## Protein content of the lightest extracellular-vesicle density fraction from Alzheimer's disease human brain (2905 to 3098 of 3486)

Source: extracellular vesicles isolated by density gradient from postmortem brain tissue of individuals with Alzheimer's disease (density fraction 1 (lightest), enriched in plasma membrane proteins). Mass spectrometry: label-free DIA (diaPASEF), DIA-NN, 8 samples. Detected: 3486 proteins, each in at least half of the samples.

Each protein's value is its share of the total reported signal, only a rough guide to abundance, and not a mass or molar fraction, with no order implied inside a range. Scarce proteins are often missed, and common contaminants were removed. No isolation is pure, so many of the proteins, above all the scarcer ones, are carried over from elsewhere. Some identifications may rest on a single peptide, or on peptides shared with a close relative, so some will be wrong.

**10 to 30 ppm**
gene	known location
AK5	cytoplasm
ANO10	cell membrane
C1R	secreted and cell surface
CAMSAP3	cytoplasm and cytoskeleton
DCC	membrane
EIF3A	cytoplasm
FXN	mitochondrion and cytoplasm
GAK	cytoplasm and perinuclear region
GALE	
HSD17B11	endoplasmic reticulum and lipid droplet
ITIH2	secreted
LGALS8	cytoplasmic vesicle and cytoplasm
MATR3	nucleus
NENF	secreted and extracellular space
NOTCH4	cell membrane and nucleus
PLP2	membrane
PPEF1	
RAB33A	cell membrane
RPL29	cytoplasm
SCPEP1	secreted
SLC7A3	cell membrane
STX8	membrane
TNPO1	cytoplasm and nucleus
UBA6	

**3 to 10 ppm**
gene name	known location
ACAD9	mitochondrion
ACBD7	
ADPGK	secreted
AGPS	peroxisome
AIMP1	nucleus and cytoplasm
AIP	cytoplasm
ALDH16A1	
ALDH3A1/ALDH3B1/ALDH3A2	cytoplasm
APIP	cytoplasm
APOL2	cytoplasm
ARFIP2	Golgi
ARHGAP23	
ARL6	cell projection and cilium membrane
ARMCX3	mitochondrion and cytoplasm
ARR3	photoreceptor inner segment and cell projection
ATG4B	cytoplasm and cytosol
BAIAP3	cytoplasm and cytosol
BNC2	nucleus
BRCC3	nucleus and cytoplasm
BTBD8	cell projection and axon
BTF3L4	
CA11	secreted
CAAP1	
CACNB4	
CALCRL	cell membrane
CARNS1	
CCK	secreted
CHMP4A	cytoplasmic vesicle membrane and late endosome membrane
CLPTM1L	endoplasmic reticulum
CNDP1	secreted
COA6	mitochondrion
COL6A1	secreted and extracellular space
COMMD3	cytoplasm and nucleus
COQ7	mitochondrion and nucleus
CPD	cell membrane
CPOX	mitochondrion
CPQ	endoplasmic reticulum and Golgi
CRACDL	
CRELD1	membrane
DBT	mitochondrion
DEGS1	mitochondrion and endoplasmic reticulum
DHX30	cytoplasm and mitochondrion
DLGAP4	membrane
DMD	cell membrane and sarcolemma
DPM3	endoplasmic reticulum
EDNRB	cell membrane
EIF3M	cytoplasm
EPN2	cytoplasm and cytoplasmic vesicle
ERH	nucleus
FAF2	cytoplasm and lipid droplet
FBXO21	
FSD1	cytoplasm and cytoskeleton
FUCA2	secreted
FUNDC1	mitochondrion
GABARAP	cytoplasmic vesicle and autophagosome membrane
GAN	cytoplasm and cytoskeleton
GIPC1	cytoplasm and membrane
GIT1	cytoplasm and synapse
GJB2	cell membrane and cell junction
GNPNAT1	Golgi and endosome membrane
GPC1	cell membrane and endosome
GPCPD1	cytoplasm and cytosol
GRIA4	cell membrane and postsynaptic cell membrane
GSPT2	cytoplasm
GUSB	lysosome
HCN2	cell membrane
HERC4	cytoplasm and cytosol
HLA-DMB	late endosome membrane and lysosome
HNRNPCL2/HNRNPCL3/HNRNPCL1/…	nucleus
IGFBP5	secreted and cytoplasm
INF2	cytoplasm and perinuclear region
ISLR2	cell membrane
ITGA9	membrane
KARS1	cytoplasm and cytosol
KCNA3	cell membrane and cytoplasm
KCNC2	cell membrane and membrane
KCTD4	
KIT	cell membrane and cytoplasm
KNG1	secreted and extracellular space
L2HGDH	mitochondrion
LIFR	cell membrane and secreted
LIN7C	cell membrane and basolateral cell membrane
LMNB2	nucleus
LRP1B	membrane
LRPAP1	rough endoplasmic reticulum lumen and endoplasmic reticulum
MAPK9/MAPK10	cytoplasm and nucleus
MARCHF5	mitochondrion and endoplasmic reticulum
MARS1	cytoplasm and cytosol
MCEE	mitochondrion
MECR	mitochondrion and cytoplasm
MMAB	mitochondrion
MSRA	mitochondrion and cytoplasm
MVB12B	endosome and late endosome membrane
NDUFA1	mitochondrion
NDUFA11	mitochondrion
NDUFA2	mitochondrion
NDUFAF3	nucleus and mitochondrion
NEBL	cytoplasm
NKAIN2	cell membrane
NRBP1	cytoplasm and cell cortex
NUCB2	Golgi and membrane
PCDH9	cell membrane
PDAP1	
PDE1C	lysosome
PDHX	mitochondrion
PDK2	mitochondrion
PDPK1/PDPK2P	cytoplasm and nucleus
PEX11G	peroxisome
PI4K2B	cytoplasm and cytosol
PICK1	cytoplasm and perinuclear region
PLIN4	cell membrane and cytoplasm
POMK	endoplasmic reticulum
PRELP	secreted and extracellular space
PRKAA1	cytoplasm and nucleus
PSAP	lysosome and secreted
PSMD5	
PTN	secreted
PVR	cell membrane and secreted
QSOX1	Golgi and secreted
RAB34	cytoplasm and Golgi
RHBDD2	Golgi
RMC1	lysosome and late endosome membrane
RNF150	membrane
RPA2	nucleus and pml body
RPL11	nucleus and nucleolus
RPL17	cytoplasm
RPL32	cytoplasm
RPL36A/RPL36AL	cytoplasm
RPS13	cytoplasm and nucleus
RPS6	cytoplasm and nucleus
SAR1B	endoplasmic reticulum and Golgi
SCGN	cytoplasm and secreted
SDF4	Golgi and cytoplasm
SEC31A	cytoplasm and cytoplasmic vesicle
SERPINI1	secreted and cytoplasmic vesicle
SET	cytoplasm and cytosol
SEZ6L	endoplasmic reticulum
SGCB	cell membrane and sarcolemma
SLC15A4	lysosome and endosome membrane
SLC22A5	cell membrane and apical cell membrane
SLC2A11	cell membrane
SLC31A1	cell membrane and early endosome membrane
SLC35A3	Golgi
SLC39A10	cell membrane and apical cell membrane
SLC39A12	membrane
SLC4A7	basolateral cell membrane and apical cell membrane
SLC6A13	cell membrane and basolateral cell membrane
SNX2	early endosome membrane and cell projection
SPRYD4	
SRPRB	endoplasmic reticulum
SRR	
SUMO2	nucleus and pml body
SYNJ2	cytoplasm and cell membrane
TBC1D10B	cytoplasm and cell membrane
TBC1D13	membrane and cytoplasm
TFAM	mitochondrion
TIMM17B	mitochondrion
TMEM14C	mitochondrion
TMEM167A	Golgi
TMEM178A	endoplasmic reticulum
TMEM186	mitochondrion
TMEM63C	endoplasmic reticulum and cell membrane
TMOD3/TMOD2	cytoplasm and cytoskeleton
TMSB4X	cytoplasm and cytoskeleton
TRAPPC3	Golgi and endoplasmic reticulum
UBE4A	cytoplasm
UGT8	membrane and endoplasmic reticulum
VWF	secreted and extracellular space
WDR13	nucleus
XRCC6	nucleus and chromosome